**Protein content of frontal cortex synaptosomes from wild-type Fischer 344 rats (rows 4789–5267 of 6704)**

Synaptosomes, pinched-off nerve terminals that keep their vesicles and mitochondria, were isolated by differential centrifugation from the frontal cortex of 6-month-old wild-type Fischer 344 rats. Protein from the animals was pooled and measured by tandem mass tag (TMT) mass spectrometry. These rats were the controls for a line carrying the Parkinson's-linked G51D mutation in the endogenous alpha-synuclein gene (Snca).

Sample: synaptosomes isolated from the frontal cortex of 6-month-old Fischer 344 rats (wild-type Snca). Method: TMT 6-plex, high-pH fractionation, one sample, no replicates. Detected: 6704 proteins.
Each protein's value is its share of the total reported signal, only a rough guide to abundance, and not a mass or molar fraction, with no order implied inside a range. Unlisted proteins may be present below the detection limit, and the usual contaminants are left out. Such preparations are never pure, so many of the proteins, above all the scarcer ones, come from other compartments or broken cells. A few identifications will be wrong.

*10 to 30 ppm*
Aaas – Aladin
Aasdhppt – L-aminoadipate-semialdehyde dehydrogenase-phosphopantetheinyl transferase
Abcg3l2 – ATP-binding cassette, sub-family G (WHITE), member 3-like 2
Abcg4 – ATP-binding cassette subfamily G member 4
Abhd13 – Protein ABHD13
Abhd17a – Alpha/beta hydrolase domain-containing protein 17A
Abi2 – Abl-interactor 2
Acbd5 – Acyl-CoA-binding domain-containing protein 5
Acvr2a – Activin receptor type-2A
Adam17 – Disintegrin and metalloproteinase domain-containing protein 17
Adarb1 – Double-stranded RNA-specific editase 1
Adi1 – Acireductone dioxygenase
Adissp – Adipose-secreted signaling protein
Afmid – Kynurenine formamidase
Ahi1 – Jouberin
Ak6 – Adenylate kinase isoenzyme 6
Akr1e2 – 1,5-anhydro-D-fructose reductase
Alg3 – Dol-P-Man:Man(5)GlcNAc(2)-PP-Dol alpha-1,3-mannosyltransferase
Alkbh3 – Alpha-ketoglutarate-dependent dioxygenase alkB homolog 3
Alyref – Aly/REF export factor
Amdhd2 – N-acetylglucosamine-6-phosphate deacetylase
Amt – Aminomethyltransferase
Angel2 – Angel homolog 2
Ankrd13a – Ankyrin repeat domain 13a
Ankrd34c – Ankyrin repeat domain 34C
Aoc3 – Amine oxidase [copper-containing] 3
Ap4e1 – AP-4 complex subunit epsilon
Apba2 – Amyloid-beta A4 precursor protein-binding family A member 2
Aplp1 – Amyloid beta precursor like protein 1
Apoa4 – Apolipoprotein A-IV
Arc – Activity-regulated cytoskeleton-associated protein
Arel1 – Apoptosis-resistant E3 ubiquitin protein ligase 1
Arhgdib
Arhgef10l – Rho guanine nucleotide exchange factor 10 like
Arhgef18 – Rho/Rac guanine nucleotide exchange factor 18
Arid1a – AT-rich interaction domain 1A
Armcx4 – Armadillo repeat containing, X-linked 4
Ash2l – ASH2 like histone lysine methyltransferase complex subunit
Asic1 – Acid-sensing ion channel 1
Atg14 – Beclin 1-associated autophagy-related key regulator
Atg16l1 – Autophagy-related protein 16-1
Atp6v1g1 – V-type proton ATPase subunit G
Aup1 – Lipid droplet-regulating VLDL assembly factor AUP1
Azi2 – 5-azacytidine-induced protein 2
B3gat3 – Galactosylgalactosylxylosylprotein 3-beta-glucuronosyltransferase
Bag3 – BAG family molecular chaperone regulator 3
Banf1 – Barrier-to-autointegration factor
Bbs9 – Bardet-Biedl syndrome 9
Bcam – Basal cell adhesion molecule
Bicd2 – Bicaudal D homolog 2 (Drosophila), isoform CRA_a
Bola3 – BolA-like protein 3
Brcc3 – Lys-63-specific deubiquitinase BRCC36
Brinp3 – BMP/retinoic acid-inducible neural-specific protein 3
C19h1orf198 – Similar to human chromosome 1 open reading frame 198
C1h19orf12 – Similar to human chromosome 19 open reading frame 12
C2cd2 – C2 calcium-dependent domain containing 2
Cables2 – Cdk5 and Abl enzyme substrate 2
Cactin – Splicing factor Cactin
Cand2 – Cullin-associated NEDD8-dissociated protein 2
Cant1 – Soluble calcium-activated nucleotidase 1
Capg – Macrophage-capping protein
Car10 – Carbonic anhydrase-related protein 10
Car7
Cav1 – Caveolin-1
Ccs – Copper chaperone for superoxide dismutase
Cd38 – ADP-ribosyl cyclase/cyclic ADP-ribose hydrolase 1
Cdc5l – Cell division cycle 5-like protein
Cdc73 – Parafibromin
Cdh12 – Cadherin-12
Cdipt – CDP-diacylglycerol--inositol 3-phosphatidyltransferase
Celf3 – CUGBP Elav-like family member 3
Cfdp1 – Craniofacial development protein 1
Chmp2b – Charged multivesicular body protein 2B
Chst10 – Carbohydrate sulfotransferase 10
Ciao1 – Probable cytosolic iron-sulfur protein assembly protein CIAO1
Cirbp – Cold-inducible RNA-binding protein
Cisd3 – CDGSH iron sulfur domain 3
Clcn2 – Chloride channel protein 2
Clmp – CXADR-like membrane protein
Clpp – ATP-dependent Clp protease proteolytic subunit
Cnot10 – CCR4-NOT transcription complex subunit 10
Cnot9 – CCR4-NOT transcription complex subunit 9
Coa3 – Cytochrome c oxidase assembly factor 3
Cog1 – Conserved oligomeric Golgi complex subunit 1
Cog6 – Conserved oligomeric Golgi complex subunit 6
Col12a1 – Collagen type XII alpha 1 chain
Colec12 – Collectin-12
Commd10 – COMM domain containing 10
Commd6 – COMM domain-containing protein 6
Cope – Coatomer subunit epsilon
Cops7b – COP9 signalosome subunit 7B
Cox15 – Cox15 protein
Cox7c – Cytochrome c oxidase subunit 7C, mitochondrial
Cpeb2 – Cytoplasmic polyadenylation element binding protein 2 isoform a
Cpsf3 – Cleavage and polyadenylation specificity factor subunit 3
Cpsf7 – Cleavage and polyadenylation specificity factor subunit 7
Cptp – Ceramide-1-phosphate transfer protein
Creb1 – Cyclic AMP-responsive element-binding protein 1
Creld2 – Protein disulfide isomerase Creld2
Crtap – Cartilage associated protein
Cryab – Alpha-crystallin B chain
Ctu2 – Cytoplasmic tRNA 2-thiolation protein 2
Cxcl12 – Stromal cell-derived factor 1
Cyb5r4 – Cytochrome b5 reductase 4
Cyp2d4 – Cytochrome P450 2D4
Dab2 – Disabled homolog 2
Dbr1
Dcp1b – 5'-(N(7)-methylguanosine 5'-triphospho)-[mRNA] hydrolase
Decr2 – Nucleoside diphosphate kinase, mitochondrial
Dennd4a – DENN domain containing 4A
Dhx29 – ATP-dependent RNA helicase DHX29
Dhx32 – Putative pre-mRNA-splicing factor ATP-dependent RNA helicase DHX32
Diablo – Diablo IAP-binding mitochondrial protein
Dlg5 – Disks large homolog 5
Dmac2 – Distal membrane-arm assembly complex protein 2
Dmgdh – Dimethylglycine dehydrogenase, mitochondrial
Dnajc27 – DnaJ homolog subfamily C member 27
Dner – Delta and Notch-like epidermal growth factor-related receptor
Dnmbp – Dynamin-binding protein
Dock5 – Dedicator of cytokinesis 5
Dok4 – Docking protein 4
Dtymk – dTMP kinase
Dym – Dymeclin
Dynlt3 – Dynein light chain Tctex-type 3
Ece1 – Endothelin-converting enzyme 1
Ecel1 – Endothelin-converting enzyme-like 1
Efnb3 – Ephrin-B3
Ehd2 – EH domain-containing protein 2
Elapor2 – Endosome-lysosome associated apoptosis and autophagy regulator family member 2
Elavl4 – ELAV-like protein 4
Eloc – Elongin-C
Elp5 – Elongator complex protein 5
Enpep – Glutamyl aminopeptidase
Enpp4 – bis(5'-adenosyl)-triphosphatase
Epm2a – Laforin
Ergic2 – Endoplasmic reticulum-Golgi intermediate compartment protein
Exosc6 – Exosome complex component MTR3
Ext2 – Exostosin glycosyltransferase 2
Extl2 – Exostosin-like 2
F11r – Junctional adhesion molecule A
Fabp7 – Fatty acid-binding protein, brain
Fads1 – Acyl-CoA (8-3)-desaturase
Faim2 – Protein lifeguard 2
Far2 – Fatty acyl-CoA reductase
Farp2 – FERM, ARHGEF and pleckstrin domain-containing protein 2
Fbxl15 – F-box/LRR-repeat protein 15
Fbxl4 – F-box/LRR-repeat protein 4
Fbxo4 – F-box only protein 4
Fcho1 – FCH and mu domain containing endocytic adaptor 1
Fem1a – Protein fem-1 homolog A
Fgfr3 – Fibroblast growth factor receptor
Fip1l1 – Pre-mRNA 3'-end-processing factor FIP1
Fkbp7
Fkrp – Ribitol-5-phosphate transferase
Flrt1 – Leucine-rich repeat transmembrane protein FLRT1
Frmd4b – FERM domain containing 4B
Frmd5 – FERM domain containing 5
Frmpd1 – FERM and PDZ domain containing 1
Fuca2 – Plasma alpha-L-fucosidase
Fv1 – Friend virus susceptibility 1
Fxr2 – Fxr2 protein
G3bp1 – Ras GTPase-activating protein-binding protein 1
Galk2 – N-acetylgalactosamine kinase
Galnt9 – Polypeptide N-acetylgalactosaminyltransferase
Ganc – Glucosidase, alpha; neutral C
Gas2l1
Gbp2 – Guanylate-binding protein 2
Gcc1 – GRIP and coiled-coil domain-containing protein 1
Gchfr – GTP cyclohydrolase 1 feedback regulatory protein
Gdap2 – Ganglioside-induced differentiation-associated-protein 2
Gfod2 – Gfo/Idh/MocA-like oxidoreductase domain containing 2
Ggct – gamma-glutamylcyclotransferase
Ggcx – Vitamin K-dependent gamma-carboxylase
Gjc2 – Gap junction gamma-2 protein
Gmpr – GMP reductase 1
Gng5 – Guanine nucleotide-binding protein G(I)/G(S)/G(O) subunit gamma-5
Gng7 – Guanine nucleotide-binding protein G(I)/G(S)/G(O) subunit gamma-7
Gpat3 – Glycerol-3-phosphate acyltransferase 3
Gpat4 – 1-acylglycerol-3-phosphate O-acyltransferase 6 (Lysophosphatidic acid acyltransferase, zeta)
Gpld1 – Phosphatidylinositol-glycan-specific phospholipase D
Gpr155 – G protein-coupled receptor 155
Gpr162 – G protein-coupled receptor 162
Gprin3
Gramd4 – GRAM domain containing 4
Gria4 – Glutamate receptor
Grin3a – Glutamate receptor ionotropic, NMDA 3A
Gusb – Beta-glucuronidase
H2afx – Histone H2A
H2az1 – Histone H2A.Z
Hdac3 – Histone deacetylase 3
Hdac4 – Histone deacetylase 4
HDAC9 – Histone deacetylase
Hddc2 – 5'-deoxynucleotidase HDDC2
Helb – DNA helicase B
Hk2 – Hexokinase-2
Hlcs – Holocarboxylase synthetase
Hltf – Helicase-like transcription factor
Hnrnph2 – Heterogeneous nuclear ribonucleoprotein H2
Hpf1 – Histone PARylation factor 1
Hs1bp3 – HCLS1-binding protein 3
Impdh1 – Inosine-5'-monophosphate dehydrogenase 1
Inka2 – Inka box actin regulator 2
Inpp5d – Phosphatidylinositol 3,4,5-trisphosphate 5-phosphatase 1
integrin alpha v subunit – Integrin alpha v subunit
Ints3 – Integrator complex subunit 3
Ip6k1 – Inositol hexakisphosphate kinase 1
Itm2c – Integral membrane protein 2C
Jph1 – Junctophilin
Kcnd3 – A-type voltage-gated potassium channel KCND3
Kcnh5 – Voltage-gated delayed rectifier potassium channel KCNH5
Kcnj11 – ATP-sensitive inward rectifier potassium channel 11
Kcnj3 – G protein-activated inward rectifier potassium channel 1
Khdc4 – KH homology domain-containing protein 4
Khdrbs3 – KH domain-containing, RNA-binding, signal transduction-associated protein 3
Kiaa1671 – KIAA1671 homolog
Kif3c – Kinesin-like protein KIF3C
Kifc3 – Kinesin-like protein
Ksr1 – non-specific serine/threonine protein kinase
Lama2 – Laminin subunit alpha 2
Lancl3 – LanC-like protein 3
Leo1 – RNA polymerase-associated protein LEO1
Lgmn – Legumain
Limd1 – LIM domain-containing protein 1
Lipe – Hormone-sensitive lipase
Lmf1 – Lipase maturation factor
Lmf2 – Lipase maturation factor 2
LOC100360884 – Protein kish
Lrrc1 – Leucine-rich repeat-containing protein 1
Lrrc75a
Lrrtm2 – Leucine-rich repeat transmembrane neuronal protein 2
Lsm12 – LSM12 homolog
Lsm14a – LSM14A mRNA processing body assembly factor
Lsmd1 – N-alpha-acetyltransferase 38, NatC auxiliary subunit
M0RBV9
Man1a1 – alpha-1,2-Mannosidase
Maneal – Mannosidase, endo-alpha-like
Map3k10 – Mitogen-activated protein kinase kinase kinase 10
Map4k2 – Mitogen-activated protein kinase kinase kinase kinase
Map7 – Microtubule-associated protein 7
Mapk9 – Mitogen-activated protein kinase 9
Mb21d2 – Nucleotidyltransferase MB21D2
Mblac1 – Metallo-beta-lactamase domain-containing protein 1
Mcrip1 – Mapk-regulated corepressor-interacting protein 1
MELODY – MKL1-elongated derivative of yield protein
Meltf – Melanotransferrin
Mettl26 – Methyltransferase-like 26
Mettl3 – mRNA m(6)A methyltransferase
Mgat5 – Alpha-1,6-mannosylglycoprotein 6-beta-N-acetylglucosaminyltransferase A
Mien1 – Migration and invasion enhancer 1
Mindy2 – Ubiquitin carboxyl-terminal hydrolase
Mkln1 – Muskelin
Mob1a – MOB kinase activator 1A
Mob2 – MOB kinase activator 2
Mon1b
Morc4 – MORC family CW-type zinc finger 4
Morn4 – MORN repeat-containing protein 4
Mrps2 – Mitochondrial ribosomal protein S2
Mtmr3 – Phosphatidylinositol-3,5-bisphosphate 3-phosphatase MTMR3
Mtrf1 – Mitochondrial translation release factor 1
Mtrr – Methionine synthase reductase
Mvb12a – Multivesicular body subunit 12A
Mvb12b – Multivesicular body subunit 12B
Myg1 – MYG1 exonuclease
Naa20 – N-alpha-acetyltransferase 20
Nacc1 – Nucleus accumbens-associated protein 1
Nagk – N-acetyl-D-glucosamine kinase
Nat14
Ncbp1 – Nuclear cap-binding protein subunit 1
Ncoa5 – Nuclear receptor coactivator 5
Ncor1 – Nuclear receptor co-repressor 1
Ncor2 – Nuclear receptor co-repressor 2
Ndst1 – Bifunctional heparan sulfate N-deacetylase/N-sulfotransferase 1
Ndufaf6 – NADH dehydrogenase (ubiquinone) complex I, assembly factor 6
Nek1 – non-specific serine/threonine protein kinase
Nfkb1 – Nuclear factor NF-kappa-B p105 subunit
Nipal3 – NIPA-like domain containing 3
Npepl1 – Aminopeptidase-like 1
Nucks1 – Nuclear ubiquitous casein and cyclin-dependent kinase substrate 1
Nudt19 – Acyl-coenzyme A diphosphatase NUDT19
Nup107 – Nuclear pore complex protein Nup107
Nup85 – Nuclear pore complex protein Nup85
Nwd1 – SIN3 transcription regulator family member B
Osbpl5 – Oxysterol-binding protein
Otub2 – ubiquitinyl hydrolase 1
P0CD96 – Overexpressed in colon carcinoma 1 protein homolog
Pafah1b3 – Platelet-activating factor acetylhydrolase IB subunit alpha1
Pald1 – Paladin
Palld – Palladin
Pamr1 – Inactive serine protease PAMR1
Papss2 – 3'-phosphoadenosine 5'-phosphosulfate synthase 2
Parg – Poly(ADP-ribose) glycohydrolase
Parp12 – Protein mono-ADP-ribosyltransferase PARP12
Pcdhb9
Pdcd2l – Programmed cell death 2-like
Pdp2 – [Pyruvate dehydrogenase [acetyl-transferring]]-phosphatase 2, mitochondrial
Pds5b – Sister chromatid cohesion protein PDS5 homolog B
Peds1 – Tmem189 protein
Pex6 – Peroxisomal ATPase PEX6
Pgbd5 – PiggyBac transposable element derived 5
Pggt1b – Geranylgeranyl transferase type-1 subunit beta
Phykpl – 5-phosphohydroxy-L-lysine phospho-lyase
Pibf1 – Progesterone immunomodulatory binding factor 1
Pih1d1 – PIH1 domain-containing protein 1
Pla2g6 – 85/88 kDa calcium-independent phospholipase A2
Plekhd1 – Pleckstrin homology domain-containing family D member 1
Plekhg1 – Pleckstrin homology and RhoGEF domain containing G1
Plod1 – Procollagen-lysine,2-oxoglutarate 5-dioxygenase 1
Plpp1 – Phospholipid phosphatase 1
Plrg1 – Pleiotropic regulator 1
Pnkd – PNKD metallo-beta-lactamase domain containing
Podxl – Podocalyxin
Ppp1r37 – Protein phosphatase 1 regulatory subunit 37
Ppp3cc – Serine/threonine-protein phosphatase
Prkci – Protein kinase C iota type
Prps2 – Ribose-phosphate pyrophosphokinase 2
Prrt1 – Proline-rich transmembrane protein 1
Psme4 – Proteasome activator complex subunit 4
Psph – Phosphoserine phosphatase
Ptar1 – Protein prenyltransferase alpha subunit repeat containing 1
Ptpn2 – Tyrosine-protein phosphatase non-receptor type 2
Ptpn5 – Tyrosine-protein phosphatase non-receptor type 5
Ptprc – Receptor-type tyrosine-protein phosphatase C
Ptpru – Protein-tyrosine-phosphatase
Pusl1 – tRNA pseudouridine synthase
Qrich1 – Glutamine-rich 1
R3hcc1 – R3H domain and coiled-coil containing 1
Rab22a – RAB22A, member RAS oncogene family
Rab7b – Ras-related protein Rab-7b
Ralb – Ras-related protein Ral-B
Ralbp1 – RalA-binding protein 1
Ralgapa2 – Ral GTPase-activating protein subunit alpha-2
Ralgps1 – Ras-specific guanine nucleotide-releasing factor RalGPS1
Ramac – RNA guanine-7 methyltransferase activating subunit
Rasgef1a – RasGEF domain family, member 1A
Rasgrp1 – RAS guanyl-releasing protein 1
Rbfox3 – RNA binding protein fox-1 homolog
Rbm39 – RNA-binding protein 39
Rbp1 – Retinol-binding protein 1
Rbp4 – Retinol-binding protein 4
Rcc1 – Regulator of chromosome condensation 1
Rdh13 – NADP-retinol dehydrogenase
Rlbp1 – Retinaldehyde-binding protein 1
Rnasel – 2',5'-oligoisoadenylate synthetase-dependent ribonuclease L
Rnf13 – E3 ubiquitin-protein ligase RNF13
Rnf34 – E3 ubiquitin-protein ligase RNF34
Rnf40 – E3 ubiquitin-protein ligase BRE1B
Rngtt – mRNA-capping enzyme
Rpgr – X-linked retinitis pigmentosa GTPase regulator
Rpgrip1l – Rpgrip1-like
Rprd1a – Regulation of nuclear pre-mRNA domain-containing protein 1A
Rps6ka3 – Ribosomal protein S6 kinase
Rps6ka4 – Ribosomal protein S6 kinase
Rsph1 – Radial spoke head 1 homolog
Rspry1 – Ring finger and SPRY domain containing 1
RT1-A1b – A1b
Rusc2 – AP-4 complex accessory subunit RUSC2
S100a5 – Protein S100-A5
S100a9 – Protein S100-A9
Sanbr – SANT and BTB domain regulator of class switch recombination
Sap18 – Histone deacetylase complex subunit SAP18
Sar1b – Small COPII coat GTPase SAR1B
Saraf – Store-operated calcium entry-associated regulatory factor
Scaf1 – Splicing factor, arginine/serine-rich 19
Scaper – S-phase cyclin A-associated protein in the ER
Scin – Scinderin
Scn4b – Sodium channel regulatory subunit beta-4
Scpep1 – Retinoid-inducible serine carboxypeptidase
Scrn3 – Secernin 3
Sdf2 – Stromal cell derived factor 2
Sdhaf2 – Succinate dehydrogenase assembly factor 2, mitochondrial
Selenow – Selenoprotein W
Sema4b – Semaphorin 4B
Senp2 – Sentrin-specific protease 2
Serpina4 – Serpin family A member 4
Serpinb1a – Leukocyte elastase inhibitor A
Serpind1 – Heparin cofactor 2
Sf3a1 – Splicing factor 3A subunit 1
Sgpp1 – Sphingosine-1-phosphate phosphatase 1
Shb – SH2 domain containing adaptor protein B
Slc25a33 – Solute carrier family 25 member 33
Slc2a13 – Proton myo-inositol cotransporter
Slc35f3 – Solute carrier family 35, member F3
Slc4a2 – Anion exchange protein 2
Slc5a3 – Sodium/myo-inositol cotransporter
Slc6a15 – Sodium-dependent neutral amino acid transporter B(0)AT2
Slc6a6 – Sodium- and chloride-dependent taurine transporter
Slc7a14 – Solute carrier family 7, member 14
Slco1a4 – Solute carrier organic anion transporter family member 1A4
Slit2 – Slit homolog 2 protein
Smad2 – Mothers against decapentaplegic homolog 2
Smarca1 – SWI/SNF related, matrix associated, actin dependent regulator of chromatin, subfamily a, member 1
Smarca4 – SWI/SNF-related matrix-associated actin-dependent regulator of chromatin subfamily A member 4
Smarcd1 – SWI/SNF related, matrix associated, actin dependent regulator of chromatin, subfamily d, member 1
Smc3 – Structural maintenance of chromosomes protein 3
Snrpd2 – Small nuclear ribonucleoprotein Sm D2
Snx15 – Sorting nexin-15
Specc1l – Cytospin-A
Sptlc2 – Serine palmitoyltransferase 2
Srgap1 – SLIT-ROBO Rho GTPase-activating protein 1
Srp19 – Signal recognition particle 19 kDa protein
Srsf10 – Serine/arginine-rich splicing factor 10
Ssh2 – protein-serine/threonine phosphatase
Sst – Somatostatin
St7l – Suppressor of tumorigenicity 7 protein-like
Stag2 – Cohesin subunit SA
Stard10 – StAR-related lipid transfer domain containing 10
Stat6 – Signal transducer and activator of transcription
Strada – STE20-related kinase adapter protein alpha
Stx17 – Syntaxin-17
Stx18 – Syntaxin-18
Sult1a1 – Sulfotransferase 1A1
Sumo2 – Small ubiquitin-related modifier 2
Supt6h – Transcription elongation factor SPT6
Tab1 – TGF-beta-activated kinase 1 and MAP3K7-binding protein 1
Taf15 – TATA-box binding protein associated factor 15
Tamalin – General receptor for phosphoinositides 1-associated scaffold protein
Tanc1 – Protein TANC1
Tap2 – Antigen peptide transporter 2
Tapbp – TAP binding protein
Tbc1d1 – TBC1 domain family member 1
Tbl1xr1 – F-box-like/WD repeat-containing protein TBL1XR1
Terf2 – Telomeric repeat binding factor 2 isoform
Timm17a – Mitochondrial import inner membrane translocase subunit Tim17-A
Timm17b – Translocase of inner mitochondrial membrane 17b
Timp2 – Metalloproteinase inhibitor 2
Tlcd4 – TLC domain containing 4
Tlnrd1 – Talin rod domain-containing protein 1
Tmcc3 – Transmembrane and coiled-coil domain family 3
Tmeff1 – Tomoregulin-1
Tmem121b – Transmembrane protein 121B
Tmem126a – Transmembrane protein 126A
Tmem132d – Transmembrane protein 132D
Tmem147 – BOS complex subunit TMEM147
Tmem151a – Transmembrane protein 151A
Tmem185b
Tnfaip8l3 – TNF alpha induced protein 8 like 3
Tns3 – Tensin3
Tor1b
Tp53bp1 – TP53-binding protein 1
Trir – Telomerase RNA component interacting RNase
Trpc4ap – Trpc4ap protein
Tspan6 – Tetraspanin
Ttc27 – Tetratricopeptide repeat protein 27
Ttc3 – E3 ubiquitin-protein ligase TTC3
Ttc5 – Tetratricopeptide repeat protein 5
Ttc9c – Tetratricopeptide repeat protein 9C
Ttyh2 – Protein tweety homolog
Tubb1 – Tubulin beta chain
Txlna – Taxilin alpha
U2surp – U2 snRNP-associated SURP domain containing
Uaca – Uveal autoantigen with coiled-coil domains and ankyrin repeats
Uap1 – UDP-N-acetylglucosamine pyrophosphorylase 1
Ubac2 – Ubiquitin-associated domain-containing protein 2
Ube2d1 – Ubiquitin-conjugating enzyme E2 D1
Ube2d2 – Ubiquitin-conjugating enzyme E2 D2
Ubl5 – Ubiquitin-like protein 5
Unc79 – Unc-79 homolog, NALCN channel complex subunit
Upf3b – UPF3B, regulator of nonsense mediated mRNA decay
Usp43 – ubiquitinyl hydrolase 1
Vav3 – Vav guanine nucleotide exchange factor 3
Vps37b – VPS37B subunit of ESCRT-I
Vps9d1 – RGD1565149 protein
Wac – WW domain containing adaptor with coiled-coil
Wdr18 – WD repeat-containing protein 18
Wdr6 – tRNA (34-2'-O)-methyltransferase regulator WDR6
Wwox – WW domain-containing oxidoreductase
Xpo4 – Exportin-4
Xpot
Xpr1 – Solute carrier family 53 member 1
Xxylt1 – Xyloside xylosyltransferase 1
Zbtb7a – Zinc finger and BTB domain-containing protein 7A
Zc3h12b – Zinc finger CCCH-type containing 12B
Zfp483
Zfp532 – Zinc finger protein 532
Zfpl1 – Zinc finger protein-like 1
Zmynd8 – Spikar
Znf143 – Zinc finger protein 143
Znf622 – Cytoplasmic 60S subunit biogenesis factor ZNF622
Zranb2 – Zinc finger Ran-binding domain-containing protein 2